# abfR-reconstituted versus abfR-deleted Staphylococcus epidermidis RP62A in stationary phase [1-177 of 355]

AbfR is an oxidation-sensing MarR-family transcriptional regulator that controls aggregation and biofilm formation in Staphylococcus epidermidis. Here an abfR deletion mutant carrying a reintroduced copy of abfR is compared with the deletion mutant itself. Both were grown to stationary phase, and whole-cell proteomes were measured by TMT labelling. Restoring the gene should reverse changes caused by its loss.

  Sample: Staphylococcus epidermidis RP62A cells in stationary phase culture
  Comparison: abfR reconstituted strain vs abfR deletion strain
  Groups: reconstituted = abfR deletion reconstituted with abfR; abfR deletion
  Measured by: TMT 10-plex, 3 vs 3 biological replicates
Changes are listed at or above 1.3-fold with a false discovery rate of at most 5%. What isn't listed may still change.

Of 1568 proteins compared, 191 were higher and 164 lower in “reconstituted” than in “abfR deletion”.

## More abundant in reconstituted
  SERP2196, Transcriptional regulator, MarR family  25×, 3/3 agree
  SERP1428, Immunodominant staphylococcal antigen B  9.9×, 3/3 agree
  ecpA, Extracellular cysteine protease  4.9×, 3/3 agree
  argG, Argininosuccinate synthase  4.1×, 3/3 agree
  SERP1362, Uncharacterized protein  3.2×, 3/3 agree
  SERP1395, Amino acid ABC transporter, permease/amino acid-binding protein, putative  2.9×, 3/3 agree
  arcB-2, Ornithine carbamoyltransferase  2.6×, 3/3 agree
  agrA, Accessory gene regulator protein A  2.6×, 3/3 agree
  dapE, Probable succinyl-diaminopimelate desuccinylase  2.6×, 3/3 agree
  SERP0457, Uncharacterized protein  2.5×, 3/3 agree
  SERP0732, succinate dehydrogenase  2.5×, 3/3 agree
  SERP2353, Membrane protein, putative  2.4×, 3/3 agree
  SERP1748, Dps family protein  2.4×, 3/3 agree
  argH, Argininosuccinate lyase  2.3×, 3/3 agree
  hutG, Formimidoylglutamase  2.3×, 3/3 agree
  SERP2380, Quinolone resistance protein NorB  2.2×, 3/3 agree
  SERP1908, Uncharacterized protein  2.2×, 3/3 agree
  cysI, Sulfite reductase [NADPH] hemoprotein beta-component  2.2×, 3/3 agree
  ftnA, Bacterial non-heme ferritin  2.1×, 3/3 agree
  rocA, 1-pyrroline-5-carboxylate dehydrogenase  2.1×, 3/3 agree
  narH, Respiratory nitrate reductase, beta subunit  2.1×, 3/3 agree
  narI, Respiratory nitrate reductase, gamma subunit  2.1×, 3/3 agree
  narG, nitrate reductase (quinone)  2×, 3/3 agree
  acnA, Aconitate hydratase A  2×, 3/3 agree
  SERP0241, UPF0741 protein SERP0241  2×, 3/3 agree
  SERP2008, Cation efflux family protein  2×, 3/3 agree
  icaR, Biofilm operon icaADBC HTH-type negative transcriptional regulator IcaR  2×, 3/3 agree
  SERP1420, YtxH domain-containing protein  2×, 3/3 agree
  cysC, Adenylyl-sulfate kinase  2×, 3/3 agree
  SERP2048, Peptidase, M20/M25/M40 family  2×, 3/3 agree
  SERP0079, Glyoxalase/fosfomycin resistance/dioxygenase domain-containing protein  1.9×, 3/3 agree
  SERP2212, Conserved domain protein  1.9×, 3/3 agree
  SERP1939, Thioesterase  1.9×, 3/3 agree
  SERP1469, Peptidase C45 hydrolase domain-containing protein  1.9×, 3/3 agree
  SERP1742, DoxX family membrane protein  1.9×, 3/3 agree
  SERP1229, DNA-3-methyladenine glycosylase I, putative  1.9×, 3/3 agree
  SERP1287, Aminotransferase, class V  1.9×, 3/3 agree
  ahpC, Alkyl hydroperoxide reductase C  1.9×, 3/3 agree
  secA2, Protein translocase subunit SecA 2  1.8×, 3/3 agree
  SERP1900, PTS system MurNAc-GlcNAc-specific EIIBC component  1.8×, 3/3 agree
  SERP0099, Lipoprotein  1.8×, 3/3 agree
  cysH, Adenosine 5'-phosphosulfate reductase  1.8×, 3/3 agree
  SERP0525, UPF0349 protein SERP0525  1.8×, 3/3 agree
  SERP1064, Oxidoreductase, short-chain dehydrogenase/reductase family  1.8×, 3/3 agree
  SERP1901, Phosphosugar-binding transcriptional regulator, RpiR family  1.8×, 3/3 agree
  SERP2469, Alcohol dehydrogenase, zinc-containing  1.8×, 3/3 agree
  SERP2381, Urocanate reductase  1.8×, 3/3 agree
  SERP1350, Oxidoreductase, aldo/keto reductase family  1.8×, 3/3 agree
  hfq, RNA-binding protein Hfq  1.8×, 3/3 agree
  SERP2188, precorrin-2 dehydrogenase  1.8×, 3/3 agree
  narJ, Respiratory nitrate reductase, delta subunit  1.8×, 3/3 agree
  nirB, Nitrite reductase [NAD(P)H], large subunit  1.7×, 3/3 agree
  SERP0883, Aromatic amino acid beta-eliminating lyase/threonine aldolase domain-containing protein  1.7×, 3/3 agree
  SERP0604, Putative phosphoesterase SERP0604  1.7×, 3/3 agree
  SERP2112, Alcohol dehydrogenase, zinc-containing  1.7×, 3/3 agree
  gpxA-1, Glutathione peroxidase  1.7×, 3/3 agree
  cysJ, assimilatory sulfite reductase (NADPH)  1.7×, 3/3 agree
  SERP1909, PTS system, IIBC components  1.7×, 3/3 agree
  SERP1478, Transcriptional regulator, GntR family  1.7×, 3/3 agree
  SERP0731, succinate dehydrogenase  1.7×, 3/3 agree
  pdhD, Dihydrolipoyl dehydrogenase  1.7×, 3/3 agree
  fer, Ferredoxin  1.6×, 3/3 agree
  SERP0901, Uncharacterized protein  1.6×, 3/3 agree
  oppA, Oligopeptide ABC transporter, oligopeptide-binding protein  1.6×, 3/3 agree
  SERP0035, Homocysteine S-methyltransferase/5-methyltetrahydrofolate--homocysteine methyltransferase, putative  1.6×, 3/3 agree
  icd, Isocitrate dehydrogenase [NADP]  1.6×, 3/3 agree
  SERP2044, Uncharacterized protein  1.6×, 3/3 agree
  SERP0311, 3-beta hydroxysteroid dehydrogenase  1.6×, 3/3 agree
  SERP1474, Phenol-soluble modulin export ABC transporter permease subunit PmtD  1.6×, 3/3 agree
  SERP1286, OsmC/Ohr family protein  1.6×, 3/3 agree
  SERP1696, HD domain protein  1.6×, 3/3 agree
  SERP0480, Organic hydroperoxide resistance protein-like 1  1.6×, 3/3 agree
  guaB, Inosine-5'-monophosphate dehydrogenase  1.6×, 3/3 agree
  agrC, Accessory gene regulator protein C  1.6×, 3/3 agree
  fumC, Fumarate hydratase class II  1.6×, 3/3 agree
  SERP1988, uroporphyrinogen-III C-methyltransferase  1.6×, 3/3 agree
  SERP0626, Acetyltransferase, GNAT family  1.6×, 3/3 agree
  pstB, Phosphate import ATP-binding protein PstB  1.6×, 3/3 agree
  butA, Diacetyl reductase [(S)-acetoin forming]  1.6×, 3/3 agree
  SERP2043, Peptidase, M42 family  1.6×, 3/3 agree
  SERP2405, Uncharacterized sensor-like histidine kinase SERP2405  1.6×, 3/3 agree
  SERP0232, Amino acid permease family protein  1.5×, 3/3 agree
  argD, Acetylornithine aminotransferase  1.5×, 3/3 agree
  SERP1978, Nitroreductase family protein  1.5×, 3/3 agree
  scdA, Iron-sulfur cluster repair protein ScdA  1.5×, 3/3 agree
  SERP0102, Uncharacterized protein  1.5×, 3/3 agree
  nirD, Nitrite reductase [NAD(P)H], small subunit  1.5×, 3/3 agree
  sdhA, L-serine dehydratase  1.5×, 3/3 agree
  lipL, Octanoyl-[GcvH]:protein N-octanoyltransferase  1.5×, 3/3 agree

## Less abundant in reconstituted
  SERP2195, Alpha keto acid dehydrogenase complex, E3 component, lipoamide dehydrogenase, putative  19×, 3/3 agree
  bsaA, Glutathione peroxidase homolog BsaA  12×, 3/3 agree
  icaA, Poly-beta-1,6-N-acetyl-D-glucosamine synthase  7.8×, 3/3 agree
  icaB, Poly-beta-1,6-N-acetyl-D-glucosamine N-deacetylase  6.2×, 3/3 agree
  SERP0306, Iron compound ABC transporter, ATP-binding protein  5.2×, 3/3 agree
  SERP0701, UPF0358 protein SERP0701  4.9×, 3/3 agree
  SERP2263, N-acetylmuramoyl-L-alanine amidase domain protein  3.2×, 3/3 agree
  nrdI, Protein NrdI  3.2×, 3/3 agree
  SERP0466, Cold shock protein CspA  3×, 3/3 agree
  SERP1777, Iron compound ABC transporter, iron compound-binding protein  2.9×, 3/3 agree
  SERP1945, Drug transporter, putative  2.9×, 3/3 agree
  SERP1944, Quinolone resistance protein NorB  2.8×, 3/3 agree
  SERP0949, Transferrin receptor  2.7×, 3/3 agree
  SERP1946, Transcriptional regulator, TetR family  2.7×, 3/3 agree
  perR, Peroxide-responsive repressor PerR  2.7×, 3/3 agree
  ldh, L-lactate dehydrogenase  2.3×, 3/3 agree
  copZ, Copper chaperone CopZ  2.2×, 3/3 agree
  feoB, Ferrous iron transport protein B  2.1×, 3/3 agree
  isaA, Probable transglycosylase IsaA  2.1×, 3/3 agree
  ybeY, Endoribonuclease YbeY  2×, 3/3 agree
  SERP1383, Transcriptional regulator, Cro/CI family  2×, 3/3 agree
  infA, Translation initiation factor IF-1  1.9×, 3/3 agree
  queE, 7-carboxy-7-deazaguanine synthase  1.9×, 3/3 agree
  SERP1778, Alanine racemase N-terminal domain-containing protein  1.9×, 3/3 agree
  SERP0981, VOC family protein  1.8×, 3/3 agree
  SERP0402, Iron compound ABC transporter, ATP-binding protein  1.8×, 3/3 agree
  sarZ, HTH-type transcriptional regulator SarZ  1.8×, 3/3 agree
  mnhC1, Na(+)/H(+) antiporter subunit C1  1.8×, 3/3 agree
  SERP2111, Thioredoxin, putative  1.7×, 3/3 agree
  dagK, Diacylglycerol kinase  1.7×, 3/3 agree
  SERP0385, Carnitine transport ATP-binding protein OpuCA  1.7×, 3/3 agree
  glpK, Glycerol kinase  1.7×, 3/3 agree
  SERP1007, Scaffold protein Nfu/NifU N-terminal domain-containing protein  1.7×, 3/3 agree
  ptsH, Phosphocarrier protein HPr  1.7×, 3/3 agree
  dltC, D-alanyl carrier protein  1.7×, 3/3 agree
  SERP0404, CHY-type domain-containing protein  1.7×, 3/3 agree
  SERP2334, Major facilitator superfamily protein  1.7×, 3/3 agree
  SERP0172, Putative TrmH family tRNA/rRNA methyltransferase  1.7×, 3/3 agree
  rot, HTH-type transcriptional regulator rot  1.6×, 3/3 agree
  SERP0299, Putative glycosyltransferase TagX  1.6×, 3/3 agree
  queC, 7-cyano-7-deazaguanine synthase  1.6×, 3/3 agree
  SERP1144, Threonylcarbamoyladenosine tRNA methylthiotransferase MtaB  1.6×, 3/3 agree
  rplD, Large ribosomal subunit protein uL4  1.6×, 3/3 agree
  cysS, Cysteine--tRNA ligase  1.6×, 3/3 agree
  arcR, HTH-type transcriptional regulator ArcR  1.6×, 3/3 agree
  rsmH, Ribosomal RNA small subunit methyltransferase H  1.6×, 3/3 agree
  SERP1009, Probable queuosine precursor transporter  1.6×, 3/3 agree
  SERP0173, NYN domain-containing protein  1.6×, 3/3 agree
  ispA, Farnesyl diphosphate synthase  1.6×, 3/3 agree
  prsA, Foldase protein PrsA  1.6×, 3/3 agree
  SERP0032, Probable acetyl-CoA acyltransferase  1.6×, 3/3 agree
  rsbW, Serine-protein kinase RsbW  1.6×, 3/3 agree
  mqo2, Probable malate:quinone oxidoreductase 2  1.6×, 3/3 agree
  gapR, Gap transcriptional regulator  1.6×, 3/3 agree
  SERP0738, Phenol soluble modulin beta 1  1.6×, 3/3 agree
  folA, Dihydrofolate reductase  1.6×, 3/3 agree
  SERP2030, Amino acid ABC transporter, permease protein  1.6×, 3/3 agree
  SERP1396, PTS system, IIC component, putative  1.5×, 3/3 agree
  SERP2173, Signal transduction protein TRAP  1.5×, 3/3 agree
  fba, Fructose-bisphosphate aldolase  1.5×, 3/3 agree
  SERP0616, lipoate--protein ligase  1.5×, 3/3 agree
  pdp, Pyrimidine-nucleoside phosphorylase  1.5×, 3/3 agree
  budB, Acetolactate synthase, catabolic  1.5×, 3/3 agree
  SERP0724, Cell division protein ZapA  1.5×, 3/3 agree
  rsmI, Ribosomal RNA small subunit methyltransferase I  1.5×, 3/3 agree
  gatD, Lipid II isoglutaminyl synthase (glutamine-hydrolyzing) subunit GatD  1.5×, 3/3 agree
  SERP1889, Monooxygenase family protein  1.5×, 3/3 agree
  SERP1779, Siderophore synthetase  1.5×, 3/3 agree
  upp, Uracil phosphoribosyltransferase  1.5×, 3/3 agree
  tdk, Thymidine kinase  1.5×, 3/3 agree
  SERP1758, Lytic regulatory protein, putative  1.5×, 3/3 agree
  rplE, Large ribosomal subunit protein uL5  1.5×, 3/3 agree
  SERP0409, Glycerate kinase family protein  1.5×, 3/3 agree
  norR, HTH-type transcriptional regulator MgrA  1.5×, 3/3 agree
  SERP0460, DUF4260 family protein  1.5×, 3/3 agree
  SERP0641, Fmt protein  1.5×, 3/3 agree
  SERP0979, Uncharacterized protein SERP0979  1.5×, 3/3 agree
  SERP0316, DUF47 domain-containing protein  1.5×, 3/3 agree
  tsaD, tRNA N6-adenosine threonylcarbamoyltransferase  1.5×, 3/3 agree
  femA, Aminoacyltransferase FemA  1.5×, 3/3 agree
  SERP0182, Methyltransferase small domain-containing protein  1.5×, 3/3 agree
  SERP0240, phosphomevalonate kinase  1.5×, 3/3 agree
  SERP1776, Probable heme-iron transport system permease protein IsdF  1.4×, 3/3 agree
  murI, Glutamate racemase  1.4×, 3/3 agree
  obg, GTPase Obg  1.4×, 3/3 agree
  SERP0057, NDxxF motif lipoprotein  1.4×, 3/3 agree
  bipA, Large ribosomal subunit assembly factor BipA  1.4×, 3/3 agree
  pgk, Phosphoglycerate kinase  1.4×, 3/3 agree

The MarR-family regulator SERP2196 rises most steeply, consistent with the reintroduced gene being expressed above its native level. Reconstitution lowers IcaA and IcaB and raises their repressor IcaR. It also raises arginine-pathway enzymes and the respiratory nitrate reductase subunits NarG, NarH and NarI, and lowers iron-uptake and oxidative-stress proteins such as BsaA and PerR.